== Superoxide dismutase (I79_015272), Cricetulus griseus [G3HWB8] ==

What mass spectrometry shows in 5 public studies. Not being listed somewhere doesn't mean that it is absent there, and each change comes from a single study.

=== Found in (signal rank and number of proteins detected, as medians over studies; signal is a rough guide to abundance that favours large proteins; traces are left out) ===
  CHO-K1 cells  #670 of 4400 (3 studies, 590 to 1500)
  V79 cells  #570 of 2200 (1 study)
  CHO-K1GS cells  #1600 of 4700 (1 study)

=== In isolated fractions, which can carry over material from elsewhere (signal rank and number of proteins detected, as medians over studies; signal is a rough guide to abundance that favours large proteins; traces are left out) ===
  CHO cells, subcellular fractions pooled  #880 of 4600 (1 study)